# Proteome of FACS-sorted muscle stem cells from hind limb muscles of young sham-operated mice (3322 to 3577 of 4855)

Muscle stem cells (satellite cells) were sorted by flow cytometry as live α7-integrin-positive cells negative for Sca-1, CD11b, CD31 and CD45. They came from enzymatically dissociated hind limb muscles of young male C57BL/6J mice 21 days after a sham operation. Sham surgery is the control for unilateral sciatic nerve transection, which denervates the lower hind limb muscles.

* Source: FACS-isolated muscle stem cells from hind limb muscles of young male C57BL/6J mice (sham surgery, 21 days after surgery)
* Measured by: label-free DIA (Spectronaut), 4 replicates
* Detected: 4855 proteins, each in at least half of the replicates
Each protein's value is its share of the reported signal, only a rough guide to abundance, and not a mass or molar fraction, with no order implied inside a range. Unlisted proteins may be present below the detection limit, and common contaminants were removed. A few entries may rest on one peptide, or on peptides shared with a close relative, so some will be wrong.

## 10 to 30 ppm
* Aatf – Protein AATF [Q9JKX4]
* Abcb7 – Iron-sulfur clusters transporter ABCB7, mitochondrial [Q61102]
* Abcf2 – ATP-binding cassette sub-family F member 2 [Q99LE6]
* Acox3 – Peroxisomal acyl-coenzyme A oxidase 3 [Q9EPL9]
* Acp2 – Lysosomal acid phosphatase [P24638]
* Adap2 – Arf-GAP with dual PH domain-containing protein 2 [Q8R2V5]
* Adcy6 – Adenylate cyclase type 6 [Q01341]
* Aga – N(4)-(beta-N-acetylglucosaminyl)-L-asparaginase [Q64191]
* Aldoc – Fructose-bisphosphate aldolase C [P05063]
* Alg11 – GDP-Man:Man(3)GlcNAc(2)-PP-Dol alpha-1,2-mannosyltransferase [Q3TZM9]
* Ankle2 – Ankyrin repeat and LEM domain-containing protein 2 [Q6P1H6]
* Ankrd17 – Ankyrin repeat domain-containing protein 17 [Q99NH0]
* Ano10 – Anoctamin-10 [Q8BH79]
* Ano6 – Anoctamin-6 [Q6P9J9]
* Antxr2 – Anthrax toxin receptor 2 [Q6DFX2]
* Ap3d1 – AP-3 complex subunit delta-1 [O54774]
* Arg1 – Arginase-1 [Q61176]
* Arhgef1 – Rho guanine nucleotide exchange factor 1 [Q61210]
* Arhgef6 – Rho guanine nucleotide exchange factor 6 [Q8K4I3]
* Arih2 – E3 ubiquitin-protein ligase ARIH2 [Q9Z1K6]
* Arl6ip4 – ADP-ribosylation factor-like protein 6-interacting protein 4 [Q9JM93]
* Arsb – Arylsulfatase B [P50429]
* Aspa – Aspartoacylase [Q8R3P0]
* Basp1 – Brain acid soluble protein 1 [Q91XV3]
* Bckdk – Branched-chain alpha-ketoacid dehydrogenase kinase [O55028]
* Bcl6 – B-cell lymphoma 6 protein homolog [P41183]
* Bicd2 – Protein bicaudal D homolog 2 [Q921C5]
* Brcc3 – Lys-63-specific deubiquitinase BRCC36 [P46737]
* Brcc3dc – Lys-63-specific deubiquitinase BRCC36-like [Q7M757]
* Bri3bp – BRI3-binding protein [Q8BXV2]
* Camk1 – Calcium/calmodulin-dependent protein kinase type 1 [Q91YS8]
* Capn5 – Calpain-5 [O08688]
* Casp12 – Caspase-12 [O08736]
* Cavin4 – Caveolae-associated protein 4 [A2AMM0]
* Cbx7 – Chromobox protein homolog 7 [Q8VDS3]
* Ccdc33 – Coiled-coil domain-containing protein 33 [Q3ULW6]
* Cdk7 – Cyclin-dependent kinase 7 [Q03147]
* Cdk9 – Cyclin-dependent kinase 9 [Q99J95]
* Cep57 – Centrosomal protein of 57 kDa [Q8CEE0]
* Chmp5 – Charged multivesicular body protein 5 [Q9D7S9]
* Clip1 – CAP-Gly domain-containing linker protein 1 [Q922J3]
* Clip2 – CAP-Gly domain-containing linker protein 2 [Q9Z0H8]
* Col1a2 – Collagen alpha-2(I) chain [Q01149]
* Coq4 – Ubiquinone biosynthesis protein COQ4 homolog, mitochondrial [Q8BGB8]
* Crtap – Cartilage-associated protein [Q9CYD3]
* Ctps1 – CTP synthase 1 [P70698]
* Ctsf – Cathepsin F [Q9R013]
* Ctss – Cathepsin S [O70370]
* Custos – Protein CUSTOS [Q3UY34]
* Dab2ip – Disabled homolog 2-interacting protein [Q3UHC7]
* Dennd2b – DENN domain-containing protein 2B [Q924W7]
* Derpc – Decreased expression in renal and prostate cancer protein [P0CG14]
* Dhrs7c – Dehydrogenase/reductase SDR family member 7C [Q8CHS7]
* Dnajc11 – DnaJ homolog subfamily C member 11 [Q5U458]
* Dnttip1 – Deoxynucleotidyltransferase terminal-interacting protein 1 [Q99LB0]
* Dpy19l3 – Protein C-mannosyl-transferase DPY19L3 [Q71B07]
* Dusp14 – Dual specificity protein phosphatase 14 [Q9JLY7]
* Echdc3 – Enoyl-CoA hydratase domain-containing protein 3, mitochondrial [Q9D7J9]
* Eef1e1 – Eukaryotic translation elongation factor 1 epsilon-1 [Q9D1M4]
* Eif2b4 – Translation initiation factor eIF2B subunit delta [Q61749]
* Eloa – Elongin-A [Q8CB77]
* Engase – Cytosolic endo-beta-N-acetylglucosaminidase [Q8BX80]
* Enpp4 – Bis(5'-adenosyl)-triphosphatase enpp4 [Q8BTJ4]
* Epm2aip1 – EPM2A-interacting protein 1 [Q8VEH5]
* Exosc4 – Exosome complex component RRP41 [Q921I9]
* Fadd – FAS-associated death domain protein [Q61160]
* Fam114a1 – Protein Noxp20 [Q9D281]
* Fam3c – Protein FAM3C [Q91VU0]
* Fmo5 – Flavin-containing monooxygenase 5 [P97872]
* Fn1 – Fibronectin [P11276]
* Fnbp1 – Formin-binding protein 1 [Q80TY0]
* Fnta – Protein farnesyltransferase/geranylgeranyltransferase type-1 subunit alpha [Q61239]
* Ftsj3 – pre-rRNA 2'-O-ribose RNA methyltransferase FTSJ3 [Q9DBE9]
* Fyco1 – FYVE and coiled-coil domain-containing protein 1 [Q8VDC1]
* Gba1 – Lysosomal acid glucosylceramidase [P17439]
* Gclm – Glutamate--cysteine ligase regulatory subunit [O09172]
* Gigyf2 – GRB10-interacting GYF protein 2 [Q6Y7W8]
* Gmds – GDP-mannose 4,6 dehydratase [Q8K0C9]
* Gmeb2 – Glucocorticoid modulatory element-binding protein 2 [P58929]
* Grsf1 – G-rich sequence factor 1 [Q8C5Q4]
* Gsk3a – Glycogen synthase kinase-3 alpha [Q2NL51]
* Gtf2f1 – General transcription factor IIF subunit 1 [Q3THK3]
* Hars2 – Histidine--tRNA ligase, mitochondrial [Q99KK9]
* Hexa – Beta-hexosaminidase subunit alpha [P29416]
* Hmga2 – High mobility group protein HMGI-C [P52927]
* Hopx – Homeodomain-only protein [Q8R1H0]
* Hsbp1 – Heat shock factor-binding protein 1 [Q9CQZ1]
* Inmt – Indolethylamine N-methyltransferase [P40936]
* Ints11 – Integrator complex subunit 11 [Q9CWS4]
* Ints8 – Integrator complex subunit 8 [Q80V86]
* Ints9 – Integrator complex subunit 9 [Q8K114]
* Isyna1 – Inositol-3-phosphate synthase 1 [Q9JHU9]
* Itm2b – Integral membrane protein 2B [O89051]
* Jmjd6 – Bifunctional arginine demethylase and lysyl-hydroxylase JMJD6 [Q9ERI5]
* Jund – Transcription factor JunD [P15066]
* Kcnip1 – A-type potassium channel modulatory protein KCNIP1 [Q9JJ57]
* Kif2a – Kinesin-like protein KIF2A [P28740]
* Krtcap2 – Dolichyl-diphosphooligosaccharide--protein glycosyltransferase subunit KCP2 [Q5RL79]
* Kyat1 – Kynurenine--oxoglutarate transaminase 1 [Q8BTY1]
* L3mbtl3 – Lethal(3)malignant brain tumor-like protein 3 [Q8BLB7]
* Lamtor5 – Ragulator complex protein LAMTOR5 [Q9D1L9]
* Llph – Protein LLP homolog [Q9D945]
* Lmcd1 – LIM and cysteine-rich domains protein 1 [Q8VEE1]
* Lmf2 – Lipase maturation factor 2 [Q8C3X8]
* Lpar1 – Lysophosphatidic acid receptor 1 [P61793]
* Lrrfip1 – Leucine-rich repeat flightless-interacting protein 1 [Q3UZ39]
* Lsm14b – Protein LSM14 homolog B [Q8CGC4]
* Mad2l1 – Mitotic spindle assembly checkpoint protein MAD2A [Q9Z1B5]
* Maea – E3 ubiquitin-protein transferase MAEA [Q4VC33]
* Man2b1 – Lysosomal alpha-mannosidase [O09159]
* Map1lc3b – Microtubule-associated protein 1 light chain 3 beta [Q9CQV6]
* Mapk14 – Mitogen-activated protein kinase 14 [P47811]
* Mark2 – Serine/threonine-protein kinase MARK2 [Q05512]
* Mcee – Methylmalonyl-CoA epimerase, mitochondrial [Q9D1I5]
* Mcm6 – DNA replication licensing factor MCM6 [P97311]
* Med14 – Mediator of RNA polymerase II transcription subunit 14 [A2ABV5]
* Med25 – Mediator of RNA polymerase II transcription subunit 25 [Q8VCB2]
* Med6 – Mediator of RNA polymerase II transcription subunit 6 [Q921D4]
* Megf10 – Multiple epidermal growth factor-like domains protein 10 [Q6DIB5]
* Mettl1 – tRNA (guanine-N(7)-)-methyltransferase [Q9Z120]
* Mfn2 – Mitofusin-2 [Q80U63]
* Mier1 – Mesoderm induction early response protein 1 [Q5UAK0]
* Mrfap1 – MORF4 family-associated protein 1 [Q9CQL7]
* Mrpl18 – Large ribosomal subunit protein uL18m [Q9CQL5]
* Mrps7 – Small ribosomal subunit protein uS7m [Q80X85]
* Mtmr9 – Myotubularin-related protein 9 [Q9Z2D0]
* Mtor – Serine/threonine-protein kinase mTOR [Q9JLN9]
* Muc6 – Mucin-6 [Q80T03]
* Mustn1 – Musculoskeletal embryonic nuclear protein 1 [Q99JI1]
* Mylk2 – Myosin light chain kinase 2, skeletal/cardiac muscle [Q8VCR8]
* Myo10 – Unconventional myosin-X [F8VQB6]
* Myo6 – Unconventional myosin-VI [Q64331]
* Myom3 – Myomesin-3 [A2ABU4]
* Ncor1 – Nuclear receptor corepressor 1 [Q60974]
* Nde1/Ndel1 – Nuclear distribution protein nudE homolog 1 [Q9CZA6]
* Nemf – Ribosome quality control complex subunit NEMF [Q8CCP0]
* Nherf2 – Na(+)/H(+) exchange regulatory cofactor NHE-RF2 [Q9JHL1]
* Nipbl – Nipped-B-like protein [Q6KCD5]
* Nmi – N-myc-interactor [O35309]
* Nol11 – Nucleolar protein 11 [Q8BJW5]
* Nom1 – Nucleolar MIF4G domain-containing protein 1 [Q3UFM5]
* Nosip – Nitric oxide synthase-interacting protein [Q9D6T0]
* Npc1 – NPC intracellular cholesterol transporter 1 [O35604]
* Nrip2 – Nuclear receptor-interacting protein 2 [Q9JHR9]
* Ntan1 – Protein N-terminal asparagine amidohydrolase [Q64311]
* Nudt4 – Diphosphoinositol polyphosphate phosphohydrolase 2 [Q8R2U6]
* Numb – Protein numb homolog [Q9QZS3]
* Nup85 – Nuclear pore complex protein Nup85 [Q8R480]
* Oga – Protein O-GlcNAcase [Q9EQQ9]
* Otud4 – OTU domain-containing protein 4 [B2RRE7]
* Papss1 – Bifunctional 3'-phosphoadenosine 5'-phosphosulfate synthase 1 [Q60967]
* Pard3 – Partitioning defective 3 homolog [Q99NH2]
* Pbxip1 – Pre-B-cell leukemia transcription factor-interacting protein 1 [Q3TVI8]
* Pcbp3 – Poly(rC)-binding protein 3 [P57722]
* Pdcd2 – Programmed cell death protein 2 [P46718]
* Pde12 – 2',5'-phosphodiesterase 12 [Q3TIU4]
* Pde5a – cGMP-specific 3',5'-cyclic phosphodiesterase [Q8CG03]
* Pigk – GPI-anchor transamidase [Q9CXY9]
* Pold2 – DNA polymerase delta subunit 2 [O35654]
* Pold3 – DNA polymerase delta subunit 3 [Q9EQ28]
* Polr1f – DNA-directed RNA polymerase I subunit RPA43 [Q78WZ7]
* Ppan – Suppressor of SWI4 1 homolog [Q91YU8]
* Ppil2 – RING-type E3 ubiquitin-protein ligase PPIL2 [Q9D787]
* Ppm1d – Protein phosphatase 1D [Q9QZ67]
* Ppox – Protoporphyrinogen oxidase [P51175]
* Ppp1r1b – Protein phosphatase 1 regulatory subunit 1B [Q60829]
* Prkcq – Protein kinase C theta type [Q02111]
* Prox1 – Prospero homeobox protein 1 [P48437]
* Prpsap1 – Phosphoribosyl pyrophosphate synthase-associated protein 1 [Q9D0M1]
* Ptdss2 – Phosphatidylserine synthase 2 [Q9Z1X2]
* Ptges2 – Prostaglandin E synthase 2 [Q8BWM0]
* Ptprg – Receptor-type tyrosine-protein phosphatase gamma [Q05909]
* Ptprt – Receptor-type tyrosine-protein phosphatase T [Q99M80]
* Qtrt2 – Queuine tRNA-ribosyltransferase accessory subunit 2 [B8ZXI1]
* Rab19 – Ras-related protein Rab-19 [P35294]
* Ralgapb – Ral GTPase-activating protein subunit beta [Q8BQZ4]
* Rasgrp2 – RAS guanyl-releasing protein 2 [Q9QUG9]
* Rbm28 – RNA-binding protein 28 [Q8CGC6]
* Rbm5 – RNA-binding protein 5 [Q91YE7]
* Rcsd1 – CapZ-interacting protein [Q3UZA1]
* Reps2 – RalBP1-associated Eps domain-containing protein 2 [Q80XA6]
* Ric8a – Chaperone Ric-8A [Q3TIR3]
* Ring1 – E3 ubiquitin-protein ligase RING1 [O35730]
* Ripk1 – Receptor-interacting serine/threonine-protein kinase 1 [Q60855]
* Rpl7l1 – Large ribosomal subunit protein uL30-like 1 [Q9D8M4]
* Rps6kb2 – Ribosomal protein S6 kinase beta-2 [Q9Z1M4]
* Rpusd2 – Pseudouridylate synthase RPUSD2 [Q149F1]
* Rwdd1 – RWD domain-containing protein 1 [Q9CQK7]
* Samd4b – Protein Smaug homolog 2 [Q80XS6]
* Saraf – Store-operated calcium entry-associated regulatory factor [Q8R3Q0]
* Scly – Selenocysteine lyase [Q9JLI6]
* Serhl – Serine hydrolase-like protein [Q9EPB5]
* Serpina3k – Serine protease inhibitor A3K [P07759]
* Serping1 – Plasma protease C1 inhibitor [P97290]
* Sh3bgrl2 – SH3 domain-binding glutamic acid-rich-like protein 2 [Q8BG73]
* Sh3pxd2b – SH3 and PX domain-containing protein 2B [A2AAY5]
* Slc25a35 – Solute carrier family 25 member 35 [Q5SWT3]
* Slc27a4 – Long-chain fatty acid transport protein 4 [Q91VE0]
* Slfn5 – Schlafen family member 5 [Q8CBA2]
* Smarcd1 – SWI/SNF-related matrix-associated actin-dependent regulator of chromatin subfamily D member 1 [Q61466]
* Smug1 – Single-strand selective monofunctional uracil DNA glycosylase [Q6P5C5]
* Sorcs2 – VPS10 domain-containing receptor SorCS2 [Q9EPR5]
* Sp3 – Transcription factor Sp3 [O70494]
* Srbd1 – S1 RNA-binding domain-containing protein 1 [Q497V5]
* Srf – Serum response factor [Q9JM73]
* Ssbp2 – Single-stranded DNA-binding protein 2 [Q9CYZ8]
* Stam2 – Signal transducing adapter molecule 2 [O88811]
* Stk38l – Serine/threonine-protein kinase 38-like [Q7TSE6]
* Stx2 – Syntaxin-2 [Q00262]
* Stx8 – Syntaxin-8 [O88983]
* Supv3l1 – ATP-dependent RNA helicase SUPV3L1, mitochondrial [Q80YD1]
* Syngap1 – Ras/Rap GTPase-activating protein SynGAP [F6SEU4]
* Synpo – Synaptopodin [Q8CC35]
* Taco1 – Translational activator of cytochrome c oxidase 1 [Q8K0Z7]
* Taf11 – Transcription initiation factor TFIID subunit 11 [Q99JX1]
* Taf8 – Transcription initiation factor TFIID subunit 8 [Q9EQH4]
* Tbc1d9b – TBC1 domain family member 9B [Q5SVR0]
* Tbcd – Tubulin-specific chaperone D [Q8BYA0]
* Tbp – TATA-box-binding protein [P29037]
* Tfip11 – Tuftelin-interacting protein 11 [Q9ERA6]
* Tgoln1 – Trans-Golgi network integral membrane protein 1 [Q62313]
* Thap11 – THAP domain-containing protein 11 [Q9JJD0]
* Tmem256 – Transmembrane protein 256 [Q5F285]
* Tmub1 – Transmembrane and ubiquitin-like domain-containing protein 1 [Q9JMG3]
* Tom1 – Target of Myb1 membrane trafficking protein [O88746]
* Tpcn1 – Two pore calcium channel protein 1 [Q9EQJ0]
* Tpd52 – Tumor protein D52 [Q62393]
* Trappc12 – Trafficking protein particle complex subunit 12 [Q8K2L8]
* Trappc5 – Trafficking protein particle complex subunit 5 [Q9CQA1]
* Trim3 – Tripartite motif-containing protein 3 [Q9R1R2]
* Trmt2a – tRNA (uracil-5-)-methyltransferase homolog A [Q8BNV1]
* Trmu – Mitochondrial tRNA-specific 2-thiouridylase 1 [Q9DAT5]
* Tsr1 – Pre-rRNA-processing protein TSR1 homolog [Q5SWD9]
* Ttc1 – Tetratricopeptide repeat protein 1 [Q91Z38]
* Txlna – Alpha-taxilin [Q6PAM1]
* Txndc9 – Thioredoxin domain-containing protein 9 [Q9CQ79]
* Txnl4a – Thioredoxin-like protein 4A [P83877]
* Txnrd2 – Thioredoxin reductase 2, mitochondrial [Q9JLT4]
* Ubac2 – Ubiquitin-associated domain-containing protein 2 [Q8R1K1]
* Ube2h – Ubiquitin-conjugating enzyme E2 H [P62257]
* Ubr4 – E3 ubiquitin-protein ligase UBR4 [A2AN08]
* Ubxn6 – UBX domain-containing protein 6 [Q99PL6]
* Uhrf2 – E3 ubiquitin-protein ligase UHRF2 [Q7TMI3]
* Unc119b – Protein unc-119 homolog B [Q8C4B4]
* Uqcc4 – Ubiquinol-cytochrome c reductase complex assembly factor 4 [Q6RUT7]
* Utp3 – Something about silencing protein 10 [Q9JI13]
* Vamp2 – Vesicle-associated membrane protein 2 [P63044]
* Vamp4 – Vesicle-associated membrane protein 4 [O70480]
* Vps16 – Vacuolar protein sorting-associated protein 16 homolog [Q920Q4]
* Vps26c – Vacuolar protein sorting-associated protein 26C [O35075]
* Washc2 – WASH complex subunit 2 [Q6PGL7]
* Wls – Protein wntless homolog [Q6DID7]
* Xpnpep3 – Xaa-Pro aminopeptidase 3 [B7ZMP1]
* Yme1l1 – ATP-dependent zinc metalloprotease YME1L1 [O88967]
* Zfy2 – Zinc finger Y-chromosomal protein 2 [P20662]
* Zpr1 – Zinc finger protein ZPR1 [Q62384]